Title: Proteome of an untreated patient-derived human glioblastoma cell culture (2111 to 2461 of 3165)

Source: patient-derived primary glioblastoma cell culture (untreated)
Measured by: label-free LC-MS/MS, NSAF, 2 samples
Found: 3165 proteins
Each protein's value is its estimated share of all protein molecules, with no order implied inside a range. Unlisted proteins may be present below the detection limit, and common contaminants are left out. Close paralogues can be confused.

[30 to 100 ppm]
AAAS; ABCB8; ACADS; ACSL1; ACTL6A; ADAM10; ADGRE5; ADPRS; ADRM1; AHNAK2; AIDA; AIF1L; AKR1C1.
ALG5; ANO10; ANP32B; ANP32E; AP1G1; ATP12A; ATP6V1D; ATPAF2; B3GLCT; BCAT2; BOP1; C11orf68; CAPG.
CAPN1; CARM1; CARS1; CCAR1; CCDC51; CCNK; CD109; CD274; CD74; CDC42EP1; CDK1; CELF1; CEP41.
CHAMP1; CHPF2; CLGN; CLN5; COASY; COQ5; COQ8B; COX15; CPD; CPNE3; CREB1; CREG1; CSRP1.
CTPS1; CYFIP1; DBT; DCAF13; DCLK1; DCPS; DCTN1; DDX19A; DDX47; DDX49; DDX56; DGAT1; DHRS7.
DNAJB1; DNAJC11; DNASE2; DNM1L; DNM2; DPP3; DTNA; EARS2; EBNA1BP2; ECHDC1; EDC4; EFEMP1; EIF1AX.
EIF2B2; EPDR1; EPHA2; EPS15L1; ERAP1; ERO1A; EXOSC2; FAM8A1; FAR1; FERMT2; FLII; FMNL2; FNDC3B.
FOXK1; FSTL1; GATAD2B; GBE1; GCN1; GDAP1; GFER; GFPT1; GJA1; GLOD4; GLUL; GLYR1; GNL3.
GOLGB1; GOT1; GPC4; GPKOW; GPNMB; GSK3B; GTF2F2; GTPBP4; GTPBP6; GULP1; GUSB; HARS1; HARS2.
HDHD3; HIP1; HLA-B; HMGB3; HS2ST1; HSD17B11; HSD17B8; HSPA13; IDS; IGSF8; IMPA1; IMPDH2; IST1.
JPH1; JUN; KANK2; KPNA3; KRI1; KYAT3; LAMB2; LARP4; LAS1L; LCP1; LMF2; LMO7; LTA4H.
LUC7L; MACF1; MAGED2; MAP2K1; MAP2K2; MAP7D1; MARCHF5; MBD2; MBD3; MCAM; MCOLN1; ME3; MFSD10.
MIA3; MLYCD; MMTAG2; MPST; MRE11; MRPS15; MRPS2; MRPS7; MSI1; MSRA; MTA1; MTHFD1; MYADM.
MYG1; MYO6; NAE1; NAGA; NCSTN; NLN; NMT2; NOL11; NOLC1; NOVA1; NRP1; NTMT1; NUCKS1.
NUDCD3; NUP160; NUP210; NUP58; NUP85; ODR4; OGFR; OLA1; OTUD6B; OXA1L; OXSR1; PAF1; PAK2.
PALLD; PALM2AKAP2; PCYOX1L; PDCD5; PDCL3; PDF; PDLIM4; PES1; PFDN6; PFKP; PIGT; PIGU; PIP4K2A.
PIR; PODXL; POLDIP2; POLR1C; POLR2B; POU3F2; POU3F3; PPP1CC; PPP4C; PPP4R2; PQBP1; PRKACB; PRKACG.
PRP4K; PSMD5; PSME1; PTDSS1; PTDSS2; PVR; RAB3A; RAI14; RALYL; RANBP3; RANBP6; RBM12B; RBM15.
RBM5; RCL1; RDH13; RFC2; RGPD1; RHBDD2; RIC8A; RNASET2; RPP38; RPRD1A; RRM1; RRM2B; RRP1.
RRP12; RRP1B; RTL8B; RTN4IP1; RUNX2; SAP30BP; SCAMP2; SCFD1; SDC1; SEC23B; SEC24C; SENP3; SEPTIN8.
SERINC1; SFT2D3; SH3GLB1; SIAE; SLAIN2; SLC12A2; SLC25A15; SLC30A1; SLC35E1; SLC37A4; SLC39A14; SLC4A7; SLC7A1.
SLTM; SMARCD1; SMC2; SMN1; SNCA; SNW1; SORT1; SPATS2L; SPECC1; SPNS1; SRP68; ST13; ST13P5.
STAT3; STX10; STXBP1; SUN1; SUPT16H; SUPT5H; SURF6; TAMM41; TAP2; TBC1D10B; TBL1XR1; TCEA1; TCEAL3.
TCF25; TCOF1; TEX10; TFB2M; TIA1; TIAL1; TJP1; TM9SF3; TMBIM6; TMEM109; TMEM120A; TMEM68; TMLHE.
TNFSF4; TNKS1BP1; TNPO2; TOLLIP; TOP1MT; TOP2A; TRIM25; TRIP12; TRIR; TSNAX; TSPAN3; TSPAN6; TSPYL1.
TTC19; TTYH3; TUBB6; TUBG2; TXLNA; TXNDC15; UCHL5; USP10; UTP15; UTP3; VAT1L; VLDLR; VPS16.
VPS26B; VPS33A; VRK2; VTA1; WARS1; WARS2; WDR43; WLS; YLPM1; YTHDF2; ZC3H4; ZDHHC20; ZNF207.